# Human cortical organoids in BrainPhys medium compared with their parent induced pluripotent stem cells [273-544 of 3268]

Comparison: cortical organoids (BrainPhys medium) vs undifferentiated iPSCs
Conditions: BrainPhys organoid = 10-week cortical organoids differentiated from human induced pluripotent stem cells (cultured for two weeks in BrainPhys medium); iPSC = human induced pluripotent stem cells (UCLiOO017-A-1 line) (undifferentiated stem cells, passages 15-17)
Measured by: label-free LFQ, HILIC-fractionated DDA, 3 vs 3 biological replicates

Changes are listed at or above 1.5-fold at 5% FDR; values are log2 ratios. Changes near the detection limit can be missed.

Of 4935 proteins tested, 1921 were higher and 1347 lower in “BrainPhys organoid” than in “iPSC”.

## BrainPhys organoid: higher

| gene | name | log2 fold change | same direction in |
| --- | --- | --- | --- |
| NT5DC3 | 5'-nucleotidase domain-containing protein 3 | +4.2 | 3/3 |
| ATP2B4 | Plasma membrane calcium-transporting ATPase 4 | +4.2 | 3/3 |
| ARF1/ARF3 | ADP-ribosylation factor 1 | +4.2 | 3/3 |
| SV2A | Synaptic vesicle glycoprotein 2A | +4.2 | 3/3 |
| ASAH1 | Acid ceramidase | +4.2 | 3/3 |
| ATL1 | Atlastin-1 | +4.1 | 3/3 |
| TRIM3 | Tripartite motif-containing protein 3 | +4.1 | 3/3 |
| GDI1 | Rab GDP dissociation inhibitor alpha | +4.1 | 3/3 |
| FRMD4A | FERM domain-containing protein 4A | +4.1 | 3/3 |
| AKT1 | RAC-alpha serine/threonine-protein kinase | +4.1 | 3/3 |
| GNAI1 | Guanine nucleotide-binding protein G(i) subunit alpha-1 | +4.1 | 3/3 |
| NDUFA11 | NADH dehydrogenase [ubiquinone] 1 alpha subcomplex subunit 11 | +4.1 | 3/3 |
| KIFAP3 | Kinesin-associated protein 3 | +4.1 | 3/3 |
| TBC1D24 | TBC1 domain family member 24 | +4.0 | 3/3 |
| CAMKK2 | Calcium/calmodulin-dependent protein kinase kinase 2 | +4.0 | 3/3 |
| RANBP6 | Ran-binding protein 6 | +4.0 | 3/3 |
| ATP1B1 | Sodium/potassium-transporting ATPase subunit beta-1 | +4.0 | 3/3 |
| KCTD12 | BTB/POZ domain-containing protein KCTD12 | +4.0 | 3/3 |
| NADK2 | NAD kinase 2, mitochondrial | +4.0 | 3/3 |
| GNB2 | Guanine nucleotide-binding protein G(I)/G(S)/G(T) subunit beta-2 | +4.0 | 3/3 |
| KLHL22 | Kelch-like protein 22 | +3.9 | 3/3 |
| ATCAY | Caytaxin | +3.9 | 3/3 |
| GSK3B | Glycogen synthase kinase-3 beta | +3.9 | 3/3 |
| L1CAM | Neural cell adhesion molecule L1 | +3.9 | 3/3 |
| GLS | Glutaminase kidney isoform, mitochondrial | +3.9 | 3/3 |
| PRKACB | cAMP-dependent protein kinase catalytic subunit beta | +3.9 | 3/3 |
| ENDOD1 | Endonuclease domain-containing 1 protein | +3.9 | 3/3 |
| TMED7/TICAM2 | Transmembrane emp24 domain-containing protein 7 | +3.8 | 3/3 |
| GPRIN1 | G protein-regulated inducer of neurite outgrowth 1 | +3.8 | 3/3 |
| RAB12 | Ras-related protein Rab-12 | +3.8 | 3/3 |
| PRKAR2B | cAMP-dependent protein kinase type II-beta regulatory subunit | +3.8 | 3/3 |
| HSPA4L | Heat shock 70 kDa protein 4L | +3.8 | 3/3 |
| GNAQ | Guanine nucleotide-binding protein G(q) subunit alpha | +3.8 | 3/3 |
| GBA1 | Lysosomal acid glucosylceramidase | +3.8 | 3/3 |
| CAMKV | CaM kinase-like vesicle-associated protein | +3.8 | 3/3 |
| PPP3CB | Serine/threonine-protein phosphatase 2B catalytic subunit beta isoform | +3.8 | 3/3 |
| SLC25A22 | Mitochondrial glutamate carrier 1 | +3.8 | 3/3 |
| SMARCA2 | SWI/SNF-related matrix-associated actin-dependent regulator of chromatin subfamily A member 2 | +3.8 | 3/3 |
| ETFDH | Electron transfer flavoprotein-ubiquinone oxidoreductase, mitochondrial | +3.8 | 3/3 |
| NBEA | Neurobeachin | +3.8 | 3/3 |
| DPYSL4 | Dihydropyrimidinase-related protein 4 | +3.7 | 3/3 |
| SCARB2 | Lysosome membrane protein 2 | +3.7 | 3/3 |
| INPP4A | Inositol polyphosphate-4-phosphatase type I A | +3.7 | 3/3 |
| CRYM | Ketimine reductase mu-crystallin | +3.7 | 3/3 |
| SCAI | Protein SCAI | +3.7 | 3/3 |
| HSDL1 | Inactive hydroxysteroid dehydrogenase-like protein 1 | +3.7 | 3/3 |
| CYB5R1 | NADH-cytochrome b5 reductase 1 | +3.7 | 3/3 |
| CRMP1 | Dihydropyrimidinase-related protein 1 | +3.7 | 3/3 |
| SBF1 | Myotubularin-related protein 5 | +3.6 | 3/3 |
| SYNGR1 | Synaptogyrin-1 | +3.6 | 3/3 |
| SEPTIN6 | Septin-6 | +3.6 | 3/3 |
| EPB41L3 | Band 4.1-like protein 3 | +3.6 | 3/3 |
| MCF2L | Guanine nucleotide exchange factor DBS | +3.6 | 3/3 |
| TGFBRAP1 | Transforming growth factor-beta receptor-associated protein 1 | +3.6 | 3/3 |
| C8orf82 | UPF0598 protein C8orf82 | +3.6 | 3/3 |
| DNM3 | Dynamin-3 | +3.6 | 3/3 |
| CORO1A | Coronin-1A | +3.6 | 3/3 |
| SHTN1 | Shootin-1 | +3.6 | 3/3 |
| SYN2 | Synapsin-2 | +3.6 | 3/3 |
| SEPTIN11 | Septin-11 | +3.5 | 3/3 |
| GAP43 | Neuromodulin | +3.5 | 3/3 |
| ABR | Active breakpoint cluster region-related protein | +3.5 | 3/3 |
| FUT8 | Alpha-(1,6)-fucosyltransferase | +3.5 | 3/3 |
| ENO2 | Gamma-enolase | +3.5 | 3/3 |
| TMEM132A | Transmembrane protein 132A | +3.5 | 3/3 |
| RUFY3 | Protein RUFY3 | +3.5 | 3/3 |
| CHCHD6 | MICOS complex subunit MIC25 | +3.5 | 3/3 |
| SNCA | Alpha-synuclein | +3.5 | 3/3 |
| IDH3A | Isocitrate dehydrogenase [NAD] subunit alpha, mitochondrial | +3.5 | 3/3 |
| MADD | MAP kinase-activating death domain protein | +3.5 | 3/3 |
| RUSF1 | RUS family member 1 | +3.5 | 3/3 |
| ALDH2 | Aldehyde dehydrogenase, mitochondrial | +3.5 | 3/3 |
| TUBB3 | Tubulin beta-3 chain | +3.5 | 3/3 |
| TMX4 | Thioredoxin-related transmembrane protein 4 | +3.5 | 3/3 |
| CLCN3 | H(+)/Cl(-) exchange transporter 3 | +3.5 | 3/3 |
| GK/GK3 | Glycerol kinase | +3.4 | 3/3 |
| GPM6B | Neuronal membrane glycoprotein M6-b | +3.4 | 3/3 |
| CXADR | Coxsackievirus and adenovirus receptor | +3.4 | 3/3 |
| GNAI2 | Guanine nucleotide-binding protein G(i) subunit alpha-2 | +3.4 | 3/3 |
| MACROD1 | ADP-ribose glycohydrolase MACROD1 | +3.4 | 3/3 |
| PRCP | Lysosomal Pro-X carboxypeptidase | +3.4 | 3/3 |
| RHOT1 | Mitochondrial Rho GTPase 1 | +3.4 | 3/3 |
| RUFY2 | RUN and FYVE domain-containing protein 2 | +3.4 | 3/3 |
| CAP2 | Adenylyl cyclase-associated protein 2 | +3.4 | 3/3 |
| AK1 | Adenylate kinase isoenzyme 1 | +3.4 | 3/3 |
| NSF | Vesicle-fusing ATPase | +3.4 | 3/3 |
| FABP3 | Fatty acid-binding protein, heart | +3.4 | 3/3 |
| IDH2 | Isocitrate dehydrogenase [NADP], mitochondrial | +3.3 | 3/3 |
| OXCT1 | Succinyl-CoA:3-ketoacid coenzyme A transferase 1, mitochondrial | +3.3 | 3/3 |
| FMNL2 | Formin-like protein 2 | +3.3 | 3/3 |
| HDAC6 | Protein deacetylase HDAC6 | +3.3 | 3/3 |

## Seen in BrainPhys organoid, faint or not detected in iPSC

| gene name | protein name | replicates detected |
| --- | --- | --- |
| PLPPR4 | Phospholipid phosphatase-related protein type 4 | 3/3 |
| SLC8A2 | Sodium/calcium exchanger 2 | 3/3 |
| CADM3 | Cell adhesion molecule 3 | 3/3 |
| CD200 | OX-2 membrane glycoprotein | 3/3 |
| ME3 | NADP-dependent malic enzyme, mitochondrial | 3/3 |
| DLG2 | Disks large homolog 2 | 3/3 |
| SYNGAP1 | Ras/Rap GTPase-activating protein SynGAP | 3/3 |
| PRKCG | Protein kinase C gamma type | 3/3 |
| RCAN1 | Calcipressin-1 | 3/3 |
| ACTL6B | Actin-like protein 6B | 3/3 |
| SLC8A1 | Sodium/calcium exchanger 1 | 3/3 |
| CYRIA | CYFIP-related Rac1 interactor A | 3/3 |
| EFNB1 | Ephrin-B1 | 3/3 |
| MAPK8IP3 | C-Jun-amino-terminal kinase-interacting protein 3 | 3/3 |
| RPH3A | Rabphilin-3A | 3/3 |
| ATP1B2 | Sodium/potassium-transporting ATPase subunit beta-2 | 3/3 |
| GRIK3 | Glutamate receptor ionotropic, kainate 3 | 3/3 |
| RAB29 | Ras-related protein Rab-7L1 | 3/3 |
| NTRK2 | BDNF/NT-3 growth factors receptor | 3/3 |
| MOXD1 | DBH-like monooxygenase protein 1 | 3/3 |
| SYT11 | Synaptotagmin-11 | 3/3 |
| PCLO | Protein piccolo | 3/3 |
| PRRT2 | Proline-rich transmembrane protein 2 | 3/3 |
| PEX5L | PEX5-related protein | 3/3 |
| CLGN | Calmegin | 3/3 |
| PHYHIPL | Phytanoyl-CoA hydroxylase-interacting protein-like | 3/3 |
| DIRAS2 | GTP-binding protein Di-Ras2 | 3/3 |
| CNTNAP1 | Contactin-associated protein 1 | 3/3 |
| CSDC2 | Cold shock domain-containing protein C2 | 3/3 |
| HSP90AB4P | Putative heat shock protein HSP 90-beta 4 | 3/3 |
| SLC6A17 | Sodium-dependent neutral amino acid transporter SLC6A17 | 3/3 |
| REEP1 | Receptor expression-enhancing protein 1 | 3/3 |
| MGST3 | Glutathione S-transferase 3, mitochondrial | 3/3 |
| ATP8A2 | Phospholipid-transporting ATPase IB | 3/3 |
| DIRAS1 | GTP-binding protein Di-Ras1 | 3/3 |
| ADRA2A | Alpha-2A adrenergic receptor | 3/3 |
| GREM2 | Gremlin-2 | 3/3 |
| C1QTNF4 | Complement C1q tumor necrosis factor-related protein 4 | 3/3 |
| SIGMAR1 | Sigma non-opioid intracellular receptor 1 | 3/3 |
| PALM | Paralemmin-1 | 3/3 |
| LRRC4B | Leucine-rich repeat-containing protein 4B | 3/3 |
| GRM5 | Metabotropic glutamate receptor 5 | 3/3 |
| NDUFB3 | NADH dehydrogenase [ubiquinone] 1 beta subcomplex subunit 3 | 3/3 |
| KALRN | Kalirin | 3/3 |
| PRAF2 | PRA1 family protein 2 | 3/3 |
| SIRT2 | NAD-dependent protein deacetylase sirtuin-2 | 3/3 |
| SLC1A4 | Neutral amino acid transporter A | 3/3 |
| NPNT | Nephronectin | 3/3 |
| EFNB2 | Ephrin-B2 | 3/3 |
| MAPRE3 | Microtubule-associated protein RP/EB family member 3 | 3/3 |
| OSBPL6 | Oxysterol-binding protein-related protein 6 | 3/3 |
| SGIP1 | SH3-containing GRB2-like protein 3-interacting protein 1 | 3/3 |
| UQCR10 | Cytochrome b-c1 complex subunit 9 | 3/3 |
| FAM171B | Protein FAM171B | 3/3 |
| SCD5 | Stearoyl-CoA desaturase 5 | 3/3 |
| KCNAB2 | Voltage-gated potassium channel subunit beta-2 | 3/3 |
| BCAN | Brevican core protein | 3/3 |
| ADAP1 | Arf-GAP with dual PH domain-containing protein 1 | 3/3 |
| MPC2 | Mitochondrial pyruvate carrier 2 | 3/3 |
| TECPR1 | Tectonin beta-propeller repeat-containing protein 1 | 3/3 |
| KLHL14 | Kelch-like protein 14 | 3/3 |
| ANKRD44 | Serine/threonine-protein phosphatase 6 regulatory ankyrin repeat subunit B | 3/3 |
| NRXN2 | Neurexin-2 | 3/3 |
| PLGRKT | Plasminogen receptor (KT) | 3/3 |
| FRRS1L | DOMON domain-containing protein FRRS1L | 3/3 |
| GNPDA2 | Glucosamine-6-phosphate deaminase 2 | 3/3 |
| CHL1 | Neural cell adhesion molecule L1-like protein | 3/3 |
| NUBP2 | Cytosolic Fe-S cluster assembly factor NUBP2 | 3/3 |
| LYRM7 | Complex III assembly factor LYRM7 | 3/3 |
| ADGRL3 | Latrophilin-3 | 3/3 |
| GUCY1B1 | Guanylate cyclase soluble subunit beta-1 | 3/3 |
| NMT2 | Glycylpeptide N-tetradecanoyltransferase 2 | 3/3 |
| GRIA3 | Glutamate receptor 3 | 3/3 |
| HS6ST2 | Heparan-sulfate 6-O-sulfotransferase 2 | 3/3 |
| TBR1 | T-box brain protein 1 | 3/3 |
| GSDME | Gasdermin-E | 3/3 |
| PITPNC1 | Cytoplasmic phosphatidylinositol transfer protein 1 | 3/3 |
| SPIRE1 | Protein spire homolog 1 | 3/3 |
| ROBO2 | Roundabout homolog 2 | 3/3 |
| RUNDC3A | RUN domain-containing protein 3A | 3/3 |
| IDS | Iduronate 2-sulfatase | 3/3 |
| DTX3 | Probable E3 ubiquitin-protein ligase DTX3 | 3/3 |
| LY6H | Lymphocyte antigen 6H | 3/3 |
| ISLR2 | Immunoglobulin superfamily containing leucine-rich repeat protein 2 | 3/3 |
| SYNGR3 | Synaptogyrin-3 | 3/3 |
| AKT3 | RAC-gamma serine/threonine-protein kinase | 3/3 |
| SIAE | Sialate O-acetylesterase | 3/3 |
| RYR2 | Ryanodine receptor 2 | 3/3 |
| SYNE1 | Nesprin-1 | 3/3 |
| PDE2A | cGMP-dependent 3',5'-cyclic phosphodiesterase | 3/3 |
| SCN2A | Sodium channel protein type 2 subunit alpha | 3/3 |

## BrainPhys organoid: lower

| symbol | protein name | log2 fold change | same direction in |
| --- | --- | --- | --- |
| ELAC2 | Zinc phosphodiesterase ELAC protein 2 | -4.4 | 3/3 |
| CHD8 | Chromodomain-helicase-DNA-binding protein 8 | -4.4 | 2/2 |
| BIRC6 | Dual E2 ubiquitin-conjugating enzyme/E3 ubiquitin-protein ligase BIRC6 | -4.4 | 3/3 |
| WDR12 | Ribosome biogenesis protein WDR12 | -4.4 | 2/2 |
| MRE11 | Double-strand break repair protein MRE11 | -4.4 | 2/2 |
| UBE2G1 | Ubiquitin-conjugating enzyme E2 G1 | -4.3 | 3/3 |
| SUPT6H | Transcription elongation factor SPT6 | -4.3 | 3/3 |
| IQGAP2 | Ras GTPase-activating-like protein IQGAP2 | -4.3 | 3/3 |
| PUS7 | Pseudouridylate synthase 7 homolog | -4.3 | 3/3 |
| TRIP11 | Thyroid receptor-interacting protein 11 | -4.3 | 2/2 |
| NOLC1 | Nucleolar and coiled-body phosphoprotein 1 | -4.3 | 3/3 |
| POLR1C | DNA-directed RNA polymerases I and III subunit RPAC1 | -4.3 | 3/3 |
| MCM2 | DNA replication licensing factor MCM2 | -4.3 | 3/3 |
| BOP1 | Ribosome biogenesis protein BOP1 | -4.3 | 3/3 |
| DDX27 | Probable ATP-dependent RNA helicase DDX27 | -4.3 | 3/3 |
| ZC3HAV1 | Zinc finger CCCH-type antiviral protein 1 | -4.3 | 3/3 |
| PLS3 | Plastin-3 | -4.2 | 3/3 |
| UNC45A | Protein unc-45 homolog A | -4.2 | 2/2 |
| PLEKHA5 | Pleckstrin homology domain-containing family A member 5 | -4.2 | 3/3 |
| WDR33 | pre-mRNA 3' end processing protein WDR33 | -4.2 | 3/3 |
| RHPN2 | Rhophilin-2 | -4.2 | 3/3 |
| CDC27 | Cell division cycle protein 27 homolog | -4.2 | 2/2 |
| AKAP1 | A-kinase anchor protein 1, mitochondrial | -4.2 | 2/2 |
| SMC2 | Structural maintenance of chromosomes protein 2 | -4.2 | 3/3 |
| CDCA7L | Cell division cycle-associated 7-like protein | -4.2 | 2/2 |
| ZNF532 | Zinc finger protein 532 | -4.1 | 3/3 |
| STK26 | Serine/threonine-protein kinase 26 | -4.1 | 3/3 |
| MYL6 | Myosin light polypeptide 6 | -4.1 | 3/3 |
| DDX21 | Nucleolar RNA helicase 2 | -4.1 | 3/3 |
| RPLP2 | Large ribosomal subunit protein P2 | -4.1 | 3/3 |
| GTF2F2 | General transcription factor IIF subunit 2 | -4.1 | 3/3 |
| NIFK | MKI67 FHA domain-interacting nucleolar phosphoprotein | -4.1 | 2/2 |
| SIPA1L1 | Signal-induced proliferation-associated 1-like protein 1 | -4.1 | 2/2 |
| POLR3B | DNA-directed RNA polymerase III subunit RPC2 | -4.1 | 2/2 |
| PHAX | Phosphorylated adapter RNA export protein | -4.0 | 2/2 |
| FLNA | Filamin-A | -4.0 | 3/3 |
| PALD1 | Paladin | -4.0 | 2/2 |
| SLC1A5 | Neutral amino acid transporter B(0) | -4.0 | 2/2 |
| FUBP3 | Far upstream element-binding protein 3 | -4.0 | 3/3 |
| RNASEH2B | Ribonuclease H2 subunit B | -4.0 | 2/2 |
| NUFIP2 | FMR1-interacting protein NUFIP2 | -4.0 | 2/2 |
| UTP18 | U3 small nucleolar RNA-associated protein 18 homolog | -4.0 | 2/2 |
| GTF2F1 | General transcription factor IIF subunit 1 | -4.0 | 2/2 |
| MYO9B | Unconventional myosin-IXb | -4.0 | 2/2 |
| NUP153 | Nuclear pore complex protein Nup153 | -4.0 | 3/3 |
| RBM10 | RNA-binding protein 10 | -4.0 | 3/3 |
| EPB41L2 | Band 4.1-like protein 2 | -4.0 | 3/3 |
| SEPHS1 | Selenide, water dikinase 1 | -4.0 | 3/3 |
| MAD2L1 | Mitotic spindle assembly checkpoint protein MAD2A | -4.0 | 2/2 |
| NUP214 | Nuclear pore complex protein Nup214 | -4.0 | 3/3 |
| JPT2 | Jupiter microtubule associated homolog 2 | -4.0 | 3/3 |
| MFGE8 | Lactadherin | -4.0 | 3/3 |
| PALS1 | Protein PALS1 | -4.0 | 2/2 |
| NOL10 | Nucleolar protein 10 | -3.9 | 2/2 |
| DNMT1 | DNA (cytosine-5)-methyltransferase 1 | -3.9 | 2/2 |
| STAT5B | Signal transducer and activator of transcription 5B | -3.9 | 2/2 |
| IK | Protein Red | -3.9 | 3/3 |
| RBBP6 | E3 ubiquitin-protein ligase RBBP6 | -3.9 | 2/2 |
| WAPL | Wings apart-like protein homolog | -3.9 | 2/2 |
| RPL29 | Large ribosomal subunit protein eL29 | -3.9 | 3/3 |
| EHMT1 | Histone-lysine N-methyltransferase EHMT1 | -3.9 | 2/2 |
| IMP4 | U3 small nucleolar ribonucleoprotein protein IMP4 | -3.9 | 3/3 |
| RPAP3 | RNA polymerase II-associated protein 3 | -3.9 | 3/3 |
| HNRNPAB | Heterogeneous nuclear ribonucleoprotein A/B | -3.8 | 2/2 |
| SART1 | U4/U6.U5 tri-snRNP-associated protein 1 | -3.8 | 3/3 |
| PPP1R10 | Serine/threonine-protein phosphatase 1 regulatory subunit 10 | -3.8 | 2/2 |
| AHNAK | Neuroblast differentiation-associated protein AHNAK | -3.8 | 2/2 |
| ZMYM2 | Zinc finger MYM-type protein 2 | -3.8 | 3/3 |
| TTI1 | TELO2-interacting protein 1 homolog | -3.8 | 2/2 |
| RFC5 | Replication factor C subunit 5 | -3.8 | 3/3 |
| RCOR2 | REST corepressor 2 | -3.8 | 2/2 |
| AKAP12 | A-kinase anchor protein 12 | -3.8 | 3/3 |
| TRMT1L | tRNA (guanine(27)-N(2))-dimethyltransferase | -3.8 | 3/3 |
| MPDZ | Multiple PDZ domain protein | -3.8 | 3/3 |
| NAT10 | RNA cytidine acetyltransferase | -3.8 | 3/3 |
| HEXIM1 | Protein HEXIM1 | -3.7 | 2/2 |
| KDM3B | Lysine-specific demethylase 3B | -3.7 | 3/3 |
| NCAPG | Condensin complex subunit 3 | -3.7 | 2/2 |
| CDK1 | Cyclin-dependent kinase 1 | -3.7 | 3/3 |
| SMC5 | Structural maintenance of chromosomes protein 5 | -3.7 | 2/2 |
| MCM7 | DNA replication licensing factor MCM7 | -3.7 | 3/3 |
| ARID1B | AT-rich interactive domain-containing protein 1B | -3.7 | 3/3 |
| ZMYM4 | Zinc finger MYM-type protein 4 | -3.7 | 2/2 |
| RCC2 | Protein RCC2 | -3.7 | 3/3 |
| VPS4B | Vacuolar protein sorting-associated protein 4B | -3.7 | 3/3 |
| EXOSC10 | Exosome complex component 10 | -3.7 | 3/3 |
| ZC3H18 | Zinc finger CCCH domain-containing protein 18 | -3.7 | 3/3 |
| PCNP | PEST proteolytic signal-containing nuclear protein | -3.7 | 3/3 |
| RBM17 | Splicing factor 45 | -3.7 | 3/3 |
| EIF4B | Eukaryotic translation initiation factor 4B | -3.7 | 3/3 |